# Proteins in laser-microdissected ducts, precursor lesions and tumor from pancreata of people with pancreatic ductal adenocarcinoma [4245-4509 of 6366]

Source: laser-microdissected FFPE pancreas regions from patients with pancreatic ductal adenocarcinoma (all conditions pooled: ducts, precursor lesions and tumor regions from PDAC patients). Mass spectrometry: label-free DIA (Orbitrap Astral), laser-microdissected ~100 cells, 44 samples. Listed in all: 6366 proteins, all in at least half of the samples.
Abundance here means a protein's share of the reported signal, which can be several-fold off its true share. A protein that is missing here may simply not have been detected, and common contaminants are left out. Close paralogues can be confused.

| rank | gene name | name | amount (ppm) | found in |
| --- | --- | --- | --- | --- |
| 4245 | NF1 | Neurofibromin | 21 | 42/44 |
| 4246 | AP1G2 | AP-1 complex subunit gamma-like 2 | 21 | 35/44 |
| 4247 | INSR | Insulin receptor | 21 | 38/44 |
| 4248 | GATA6 | Transcription factor GATA-6 | 21 | 28/44 |
| 4249 | SPEN | Msx2-interacting protein | 21 | 40/44 |
| 4250 | TRMT11 | tRNA (guanine(10)-N(2))-methyltransferase TRMT11 | 21 | 28/44 |
| 4251 | ARFIP2 | Arfaptin-2 | 21 | 42/44 |
| 4252 | PDRG1 | p53 and DNA damage-regulated protein 1 | 21 | 31/44 |
| 4253 | NADSYN1 | Glutamine-dependent NAD(+) synthetase | 21 | 40/44 |
| 4254 | LCMT1 | Leucine carboxyl methyltransferase 1 | 21 | 41/44 |
| 4255 | LAMTOR2 | Ragulator complex protein LAMTOR2 | 21 | 36/44 |
| 4256 | TRMT6 | tRNA (adenine(58)-N(1))-methyltransferase non-catalytic subunit TRM6 | 21 | 41/44 |
| 4257 | SNX33 | Sorting nexin-33 | 21 | 35/44 |
| 4258 | DDX49 | Probable ATP-dependent RNA helicase DDX49 | 21 | 36/44 |
| 4259 | FUCA2 | Plasma alpha-L-fucosidase | 21 | 38/44 |
| 4260 | KIF13A | Kinesin-like protein KIF13A | 21 | 36/44 |
| 4261 | RINT1 | RAD50-interacting protein 1 | 21 | 42/44 |
| 4262 | ITSN2 | Intersectin-2 | 21 | 40/44 |
| 4263 | WLS | Protein wntless homolog | 21 | 39/44 |
| 4264 | NAGA | Alpha-N-acetylgalactosaminidase | 21 | 40/44 |
| 4265 | RRP8 | Ribosomal RNA-processing protein 8 | 21 | 39/44 |
| 4266 | POGZ | Pogo transposable element with ZNF domain | 21 | 42/44 |
| 4267 | CCDC134 | Coiled-coil domain-containing protein 134 | 21 | 43/44 |
| 4268 | SPIN1 | Spindlin-1 | 21 | 37/44 |
| 4269 | PHF10 | PHD finger protein 10 | 21 | 28/44 |
| 4270 | KBTBD11 | Kelch repeat and BTB domain-containing protein 11 | 21 | 32/44 |
| 4271 | ANO6 | Anoctamin-6 | 21 | 41/44 |
| 4272 | TANC1 | Protein TANC1 | 21 | 37/44 |
| 4273 | BAD | Bcl2-associated agonist of cell death | 21 | 35/44 |
| 4274 | SNRPF | Small nuclear ribonucleoprotein F | 21 | 37/44 |
| 4275 | PHF14 | PHD finger protein 14 | 21 | 38/44 |
| 4276 | ACYP1 | Acylphosphatase-1 | 21 | 42/44 |
| 4277 | ASAP1 | Arf-GAP with SH3 domain, ANK repeat and PH domain-containing protein 1 | 21 | 33/44 |
| 4278 | INTS14 | Integrator complex subunit 14 | 21 | 41/44 |
| 4279 | LSP1 | Lymphocyte-specific protein 1 | 21 | 27/44 |
| 4280 | APLP2 | Amyloid beta precursor like protein 2 | 21 | 33/44 |
| 4281 | GNPNAT1 | Glucosamine 6-phosphate N-acetyltransferase | 21 | 37/44 |
| 4282 | SERPINE2 | Glia-derived nexin | 21 | 37/44 |
| 4283 | FILIP1L | Filamin A-interacting protein 1-like | 21 | 35/44 |
| 4284 | A2ML1 | Alpha-2-macroglobulin-like protein 1 | 20 | 31/44 |
| 4285 | ANTXR2 | Anthrax toxin receptor 2 | 20 | 33/44 |
| 4286 | PHRF1 | PHD and RING finger domain-containing protein 1 | 20 | 37/44 |
| 4287 | GTF2E1 | General transcription factor IIE subunit 1 | 20 | 41/44 |
| 4288 | GORAB | RAB6-interacting golgin | 20 | 35/44 |
| 4289 | SPINT2 | Kunitz-type protease inhibitor 2 | 20 | 36/44 |
| 4290 | PDXP | Chronophin | 20 | 35/44 |
| 4291 | TANC2 | Protein TANC2 | 20 | 34/44 |
| 4292 | RPL32 | Large ribosomal subunit protein eL32 | 20 | 39/44 |
| 4293 | SAMD4B | Protein Smaug homolog 2 | 20 | 32/44 |
| 4294 | FAM136A | Protein FAM136A | 20 | 37/44 |
| 4295 | SENP3 | Sentrin-specific protease 3 | 20 | 42/44 |
| 4296 | NFYB | Nuclear transcription factor Y subunit beta | 20 | 36/44 |
| 4297 | CIAO3 | Cytosolic iron-sulfur assembly component 3 | 20 | 41/44 |
| 4298 | BORCS6 | BLOC-1-related complex subunit 6 | 20 | 37/44 |
| 4299 | WDR45B | WD repeat domain phosphoinositide-interacting protein 3 | 20 | 41/44 |
| 4300 | HMBS | Porphobilinogen deaminase | 20 | 40/44 |
| 4301 | ANKS6 | Ankyrin repeat and SAM domain-containing protein 6 | 20 | 30/44 |
| 4302 | ATL1 | Atlastin-1 | 20 | 42/44 |
| 4303 | NSUN7 | Putative methyltransferase NSUN7 | 20 | 29/44 |
| 4304 | UBE2H | Ubiquitin-conjugating enzyme E2 H | 20 | 30/44 |
| 4305 | DHRS3 | Short-chain dehydrogenase/reductase 3 | 20 | 29/44 |
| 4306 | ANAPC7 | Anaphase-promoting complex subunit 7 | 20 | 38/44 |
| 4307 | PSME4 | Proteasome activator complex subunit 4 | 20 | 34/44 |
| 4308 | SUGP1 | SURP and G-patch domain-containing protein 1 | 20 | 42/44 |
| 4309 | TAMM41 | Phosphatidate cytidylyltransferase, mitochondrial | 20 | 39/44 |
| 4310 | NUDT16L1 | Tudor-interacting repair regulator protein | 20 | 37/44 |
| 4311 | SDCBP | Syntenin-1 | 20 | 41/44 |
| 4312 | NCOR1 | Nuclear receptor corepressor 1 | 20 | 41/44 |
| 4313 | SLC33A1 | Acetyl-coenzyme A transporter 1 | 20 | 36/44 |
| 4314 | VWA2 | von Willebrand factor A domain-containing protein 2 | 20 | 22/44 |
| 4315 | EP400 | E1A-binding protein p400 | 20 | 41/44 |
| 4316 | MRPS9 | Small ribosomal subunit protein uS9m | 20 | 40/44 |
| 4317 | ATAD3B | ATPase family AAA domain-containing protein 3B | 20 | 40/44 |
| 4318 | CCDC25 | Coiled-coil domain-containing protein 25 | 20 | 39/44 |
| 4319 | VPS50 | Syndetin | 20 | 41/44 |
| 4320 | DENND2B | DENN domain-containing protein 2B | 20 | 36/44 |
| 4321 | ATG5 | Autophagy protein 5 | 20 | 38/44 |
| 4322 | MAN1B1 | Endoplasmic reticulum mannosyl-oligosaccharide 1,2-alpha-mannosidase | 20 | 40/44 |
| 4323 | SLC25A46 | Mitochondrial outer membrane protein SLC25A46 | 20 | 33/44 |
| 4324 | ADRA2A | Alpha-2A adrenergic receptor | 20 | 23/44 |
| 4325 | GSDMB | Gasdermin-B | 20 | 25/44 |
| 4326 | CBLL1 | E3 ubiquitin-protein ligase Hakai | 20 | 36/44 |
| 4327 | PLGRKT | Plasminogen receptor (KT) | 20 | 32/44 |
| 4328 | EXOC6 | Exocyst complex component 6 | 20 | 35/44 |
| 4329 | MRPS16 | Small ribosomal subunit protein bS16m | 20 | 39/44 |
| 4330 | SH3BP4 | SH3 domain-binding protein 4 | 20 | 38/44 |
| 4331 | GPC1 | Glypican-1 | 20 | 35/44 |
| 4332 | NGLY1 | Peptide-N(4)-(N-acetyl-beta-glucosaminyl)asparagine amidase | 20 | 40/44 |
| 4333 | TRPT1 | tRNA 2'-phosphotransferase 1 | 20 | 38/44 |
| 4334 | CTSL | Procathepsin L | 20 | 28/44 |
| 4335 | STXBP6 | Syntaxin-binding protein 6 | 20 | 25/44 |
| 4336 | SCRN2 | Secernin-2 | 20 | 36/44 |
| 4337 | ATG9A | Autophagy-related protein 9A | 20 | 38/44 |
| 4338 | VPS8 | Vacuolar protein sorting-associated protein 8 homolog | 20 | 43/44 |
| 4339 | NECAP1 | Adaptin ear-binding coat-associated protein 1 | 20 | 35/44 |
| 4340 | PDZD8 | PDZ domain-containing protein 8 | 20 | 43/44 |
| 4341 | EXOSC9 | Exosome complex component RRP45 | 20 | 40/44 |
| 4342 | MRPL40 | Large ribosomal subunit protein mL40 | 20 | 37/44 |
| 4343 | ECE1 | Endothelin-converting enzyme 1 | 20 | 29/44 |
| 4344 | ACBD5 | Acyl-CoA-binding domain-containing protein 5 | 20 | 40/44 |
| 4345 | GPR39 | G-protein coupled receptor 39 | 20 | 29/44 |
| 4346 | NDUFAF4 | NADH dehydrogenase [ubiquinone] 1 alpha subcomplex assembly factor 4 | 20 | 41/44 |
| 4347 | GGPS1 | Geranylgeranyl pyrophosphate synthase | 20 | 38/44 |
| 4348 | RAB11FIP1 | Rab11 family-interacting protein 1 | 20 | 39/44 |
| 4349 | RAB43 | Ras-related protein Rab-43 | 20 | 39/44 |
| 4350 | CYFIP2 | Cytoplasmic FMR1-interacting protein 2 | 20 | 40/44 |
| 4351 | DCUN1D5 | DCN1-like protein 5 | 20 | 35/44 |
| 4352 | ATP6V1D | V-type proton ATPase subunit D | 20 | 43/44 |
| 4353 | WDR55 | WD repeat-containing protein 55 | 20 | 38/44 |
| 4354 | TMEM230 | Transmembrane protein 230 | 20 | 35/44 |
| 4355 | SMYD5 | Protein-lysine N-trimethyltransferase SMYD5 | 20 | 36/44 |
| 4356 | GOLGA7 | Golgin subfamily A member 7 | 20 | 39/44 |
| 4357 | C8orf82 | UPF0598 protein C8orf82 | 20 | 39/44 |
| 4358 | PIGB | GPI alpha-1,2-mannosyltransferase 3 | 20 | 35/44 |
| 4359 | ARID3B | AT-rich interactive domain-containing protein 3B | 20 | 33/44 |
| 4360 | BICD2 | Protein bicaudal D homolog 2 | 20 | 34/44 |
| 4361 | TPCN1 | Two pore channel protein 1 | 20 | 28/44 |
| 4362 | MED25 | Mediator of RNA polymerase II transcription subunit 25 | 20 | 32/44 |
| 4363 | ASCC1 | Activating signal cointegrator 1 complex subunit 1 | 20 | 44/44 |
| 4364 | METTL13 | eEF1A lysine and N-terminal methyltransferase | 20 | 43/44 |
| 4365 | CDCP1 | CUB domain-containing protein 1 | 20 | 42/44 |
| 4366 | NKRF | NF-kappa-B-repressing factor | 20 | 38/44 |
| 4367 | EIF2AK4 | eIF-2-alpha kinase GCN2 | 20 | 37/44 |
| 4368 | PLXNA2 | Plexin-A2 | 20 | 39/44 |
| 4369 | BRD2 | Bromodomain-containing protein 2 | 20 | 31/44 |
| 4370 | ADISSP | Adipose-secreted signaling protein | 20 | 33/44 |
| 4371 | FHIP2A | FHF complex subunit HOOK interacting protein 2A | 20 | 41/44 |
| 4372 | STX6 | Syntaxin-6 | 20 | 43/44 |
| 4373 | STK11IP | Serine/threonine-protein kinase 11-interacting protein | 20 | 38/44 |
| 4374 | ABCB10 | ATP-binding cassette sub-family B member 10, mitochondrial | 20 | 39/44 |
| 4375 | PNISR | Arginine/serine-rich protein PNISR | 20 | 39/44 |
| 4376 | PATL1 | Protein PAT1 homolog 1 | 20 | 39/44 |
| 4377 | USP19 | Ubiquitin carboxyl-terminal hydrolase 19 | 20 | 40/44 |
| 4378 | PARP10 | Protein mono-ADP-ribosyltransferase PARP10 | 20 | 38/44 |
| 4379 | PNO1 | RNA-binding protein PNO1 | 20 | 40/44 |
| 4380 | NPNT | Nephronectin | 20 | 25/44 |
| 4381 | PHF2 | Lysine-specific demethylase PHF2 | 20 | 35/44 |
| 4382 | HMOX1 | Heme oxygenase 1 | 20 | 37/44 |
| 4383 | RRM1 | Ribonucleoside-diphosphate reductase large subunit | 20 | 33/44 |
| 4384 | TMEM123 | Porimin | 20 | 29/44 |
| 4385 | PHKG2 | Phosphorylase b kinase gamma catalytic chain, liver/testis isoform | 20 | 37/44 |
| 4386 | MEN1 | Menin | 20 | 35/44 |
| 4387 | NCAPD2 | Condensin complex subunit 1 | 20 | 29/44 |
| 4388 | EPM2AIP1 | EPM2A-interacting protein 1 | 20 | 36/44 |
| 4389 | GABARAPL1 | Gamma-aminobutyric acid receptor-associated protein-like 1 | 20 | 39/44 |
| 4390 | MTR | Methionine synthase | 20 | 39/44 |
| 4391 | TIMM29 | Mitochondrial import inner membrane translocase subunit Tim29 | 20 | 40/44 |
| 4392 | ARR3 | Arrestin-C | 20 | 34/44 |
| 4393 | BAG1 | BAG family molecular chaperone regulator 1 | 20 | 36/44 |
| 4394 | BLOC1S1 | Biogenesis of lysosome-related organelles complex 1 subunit 1 | 20 | 41/44 |
| 4395 | STEAP3 | Metalloreductase STEAP3 | 19 | 32/44 |
| 4396 | SHPK | Sedoheptulokinase | 19 | 35/44 |
| 4397 | YTHDF2 | YTH domain-containing family protein 2 | 19 | 39/44 |
| 4398 | CISD1 | CDGSH iron-sulfur domain-containing protein 1 | 19 | 39/44 |
| 4399 | SHOC2 | Leucine-rich repeat protein SHOC-2 | 19 | 41/44 |
| 4400 | LAGE3 | EKC/KEOPS complex subunit LAGE3 | 19 | 38/44 |
| 4401 | TASOR | Protein TASOR | 19 | 41/44 |
| 4402 | TMEM41A | Transmembrane protein 41A | 19 | 40/44 |
| 4403 | ETV6 | Transcription factor ETV6 | 19 | 40/44 |
| 4404 | JUNB | Transcription factor JunB | 19 | 27/44 |
| 4405 | POLR2I | DNA-directed RNA polymerase II subunit RPB9 | 19 | 37/44 |
| 4406 | UBL3 | Ubiquitin-like protein 3 | 19 | 34/44 |
| 4407 | ARHGAP5 | Rho GTPase-activating protein 5 | 19 | 43/44 |
| 4408 | RIN1 | Ras and Rab interactor 1 | 19 | 41/44 |
| 4409 | PDCL3 | Phosducin-like protein 3 | 19 | 42/44 |
| 4410 | MRPS26 | Small ribosomal subunit protein mS26 | 19 | 39/44 |
| 4411 | GULP1 | PTB domain-containing engulfment adapter protein 1 | 19 | 31/44 |
| 4412 | POP4 | Ribonuclease P protein subunit p29 | 19 | 37/44 |
| 4413 | NFIA | Nuclear factor 1 A-type | 19 | 27/44 |
| 4414 | FRG1 | Protein FRG1 | 19 | 39/44 |
| 4415 | KIAA0319L | Dyslexia-associated protein KIAA0319-like protein | 19 | 37/44 |
| 4416 | CIAO1 | Probable cytosolic iron-sulfur protein assembly protein CIAO1 | 19 | 42/44 |
| 4417 | SMNDC1 | Survival of motor neuron-related-splicing factor 30 | 19 | 38/44 |
| 4418 | URB2 | Unhealthy ribosome biogenesis protein 2 homolog | 19 | 41/44 |
| 4419 | UTP25 | U3 small nucleolar RNA-associated protein 25 homolog | 19 | 39/44 |
| 4420 | TMT1B | Thiol S-methyltransferase TMT1B | 19 | 30/44 |
| 4421 | PTEN | Phosphatidylinositol 3,4,5-trisphosphate 3-phosphatase and dual-specificity protein phosphatase PTEN | 19 | 40/44 |
| 4422 | TRAPPC8 | Trafficking protein particle complex subunit 8 | 19 | 39/44 |
| 4423 | MIPEP | Mitochondrial intermediate peptidase | 19 | 41/44 |
| 4424 | MZT2B | Mitotic-spindle organizing protein 2B | 19 | 42/44 |
| 4425 | PIK3R4 | Phosphoinositide 3-kinase regulatory subunit 4 | 19 | 44/44 |
| 4426 | ARHGEF37 | Rho guanine nucleotide exchange factor 37 | 19 | 33/44 |
| 4427 | ASB15 | Ankyrin repeat and SOCS box protein 15 | 19 | 30/44 |
| 4428 | DCAF1 | DDB1- and CUL4-associated factor 1 | 19 | 37/44 |
| 4429 | NEXN | Nexilin | 19 | 36/44 |
| 4430 | CTBS | Di-N-acetylchitobiase | 19 | 31/44 |
| 4431 | KIF21A | Kinesin-like protein KIF21A | 19 | 39/44 |
| 4432 | NMRAL1 | NmrA-like family domain-containing protein 1 | 19 | 41/44 |
| 4433 | MTA1 | Metastasis-associated protein MTA1 | 19 | 41/44 |
| 4434 | ARIH1 | E3 ubiquitin-protein ligase ARIH1 | 19 | 39/44 |
| 4435 | SLU7 | Pre-mRNA-splicing factor SLU7 | 19 | 35/44 |
| 4436 | WAC | WW domain-containing adapter protein with coiled-coil | 19 | 38/44 |
| 4437 | RSF1 | Remodeling and spacing factor 1 | 19 | 37/44 |
| 4438 | PLEKHF1 | Pleckstrin homology domain-containing family F member 1 | 19 | 36/44 |
| 4439 | ALKBH7 | Alpha-ketoglutarate-dependent dioxygenase alkB homolog 7, mitochondrial | 19 | 31/44 |
| 4440 | ITM2B | Integral membrane protein 2B | 19 | 40/44 |
| 4441 | C1orf122 | Uncharacterized protein C1orf122 | 19 | 35/44 |
| 4442 | RCOR1 | REST corepressor 1 | 19 | 41/44 |
| 4443 | ALDH1A3 | Retinaldehyde dehydrogenase 3 | 19 | 32/44 |
| 4444 | USP11 | Ubiquitin carboxyl-terminal hydrolase 11 | 19 | 38/44 |
| 4445 | FN3K | Fructosamine-3-kinase | 19 | 39/44 |
| 4446 | CENPC | Centromere protein C | 19 | 40/44 |
| 4447 | LLGL1 | Lethal(2) giant larvae protein homolog 1 | 19 | 43/44 |
| 4448 | NAB2 | NGFI-A-binding protein 2 | 19 | 38/44 |
| 4449 | MAP3K20 | Mitogen-activated protein kinase kinase kinase 20 | 19 | 44/44 |
| 4450 | MRPS25 | Small ribosomal subunit protein mS25 | 19 | 39/44 |
| 4451 | DNAJB12 | DnaJ homolog subfamily B member 12 | 19 | 43/44 |
| 4452 | MRPL44 | Large ribosomal subunit protein mL44 | 19 | 42/44 |
| 4453 | FRK | Tyrosine-protein kinase FRK | 19 | 39/44 |
| 4454 | STK26 | Serine/threonine-protein kinase 26 | 19 | 42/44 |
| 4455 | TMEM87A | Transmembrane protein 87A | 19 | 32/44 |
| 4456 | TRIP4 | Activating signal cointegrator 1 | 19 | 41/44 |
| 4457 | GNPAT | Dihydroxyacetone phosphate acyltransferase | 19 | 39/44 |
| 4458 | HERC2 | E3 ubiquitin-protein ligase HERC2 | 19 | 31/44 |
| 4459 | ZDHHC13 | Palmitoyltransferase ZDHHC13 | 19 | 37/44 |
| 4460 | AP1S2 | AP-1 complex subunit sigma-2 | 19 | 33/44 |
| 4461 | HDAC7 | Histone deacetylase 7 | 19 | 39/44 |
| 4462 | FBXL18 | F-box/LRR-repeat protein 18 | 19 | 39/44 |
| 4463 | SLC4A1AP | Kanadaptin | 19 | 38/44 |
| 4464 | GALNT10 | Polypeptide N-acetylgalactosaminyltransferase 10 | 19 | 30/44 |
| 4465 | RFC3 | Replication factor C subunit 3 | 19 | 42/44 |
| 4466 | DHX57 | Putative ATP-dependent RNA helicase DHX57 | 19 | 40/44 |
| 4467 | EGLN1 | Egl nine homolog 1 | 19 | 41/44 |
| 4468 | TFB1M | Dimethyladenosine transferase 1, mitochondrial | 19 | 35/44 |
| 4469 | PIK3R1 | Phosphatidylinositol 3-kinase regulatory subunit alpha | 19 | 41/44 |
| 4470 | NR2C2AP | Nuclear receptor 2C2-associated protein | 19 | 35/44 |
| 4471 | DHX37 | Probable ATP-dependent RNA helicase DHX37 | 19 | 40/44 |
| 4472 | UBR7 | Putative E3 ubiquitin-protein ligase UBR7 | 19 | 36/44 |
| 4473 | LRRC1 | Leucine-rich repeat-containing protein 1 | 19 | 29/44 |
| 4474 | DUOX2 | Dual oxidase 2 | 19 | 27/44 |
| 4475 | NRF1 | Nuclear respiratory factor 1 | 19 | 41/44 |
| 4476 | FMNL3 | Formin-like protein 3 | 19 | 33/44 |
| 4477 | VRK1 | Serine/threonine-protein kinase VRK1 | 19 | 41/44 |
| 4478 | TMF1 | TATA element modulatory factor | 19 | 42/44 |
| 4479 | IGKV1-27 | Immunoglobulin kappa variable 1-27 | 19 | 29/44 |
| 4480 | ZC3H7B | Zinc finger CCCH domain-containing protein 7B | 19 | 39/44 |
| 4481 | ACSM3 | Acyl-coenzyme A synthetase ACSM3, mitochondrial | 19 | 23/44 |
| 4482 | SERPINA5 | Plasma serine protease inhibitor | 19 | 34/44 |
| 4483 | WDR26 | WD repeat-containing protein 26 | 19 | 40/44 |
| 4484 | BRAT1 | Integrator complex assembly factor BRAT1 | 19 | 42/44 |
| 4485 | INTS6 | Integrator complex subunit 6 | 19 | 40/44 |
| 4486 | FCHSD1 | F-BAR and double SH3 domains protein 1 | 19 | 37/44 |
| 4487 | FAM177A1 | Protein FAM177A1 | 19 | 35/44 |
| 4488 | MRPS5 | Small ribosomal subunit protein uS5m | 19 | 37/44 |
| 4489 | MPHOSPH10 | U3 small nucleolar ribonucleoprotein protein MPP10 | 19 | 42/44 |
| 4490 | USP21 | Ubiquitin carboxyl-terminal hydrolase 21 | 19 | 32/44 |
| 4491 | QTRT2 | Queuine tRNA-ribosyltransferase accessory subunit 2 | 19 | 36/44 |
| 4492 | CYB5R2 | NADH-cytochrome b5 reductase 2 | 19 | 34/44 |
| 4493 | KANK4 | KN motif and ankyrin repeat domain-containing protein 4 | 19 | 31/44 |
| 4494 | RBCK1 | RanBP-type and C3HC4-type zinc finger-containing protein 1 | 19 | 39/44 |
| 4495 | CDH11 | Cadherin-11 | 19 | 33/44 |
| 4496 | SPART | Spartin | 19 | 40/44 |
| 4497 | ERN2 | Serine/threonine-protein kinase/endoribonuclease IRE2 | 19 | 23/44 |
| 4498 | CHD3 | Chromodomain-helicase-DNA-binding protein 3 | 19 | 40/44 |
| 4499 | CYP1B1 | Cytochrome P450 1B1 | 19 | 24/44 |
| 4500 | PHC2 | Polyhomeotic-like protein 2 | 19 | 41/44 |
| 4501 | LPIN2 | Phosphatidate phosphatase LPIN2 | 19 | 34/44 |
| 4502 | ELP4 | Elongator complex protein 4 | 19 | 35/44 |
| 4503 | WDR46 | WD repeat-containing protein 46 | 19 | 40/44 |
| 4504 | MRPL3 | Large ribosomal subunit protein uL3m | 19 | 40/44 |
| 4505 | PRMT3 | Protein arginine N-methyltransferase 3 | 19 | 30/44 |
| 4506 | USP48 | Ubiquitin carboxyl-terminal hydrolase 48 | 19 | 36/44 |
| 4507 | NRBF2 | Nuclear receptor-binding factor 2 | 19 | 28/44 |
| 4508 | SMARCA1 | SWI/SNF-related matrix-associated actin-dependent regulator of chromatin subfamily A member 1 | 19 | 38/44 |
| 4509 | MBD1 | Methyl-CpG-binding domain protein 1 | 18 | 38/44 |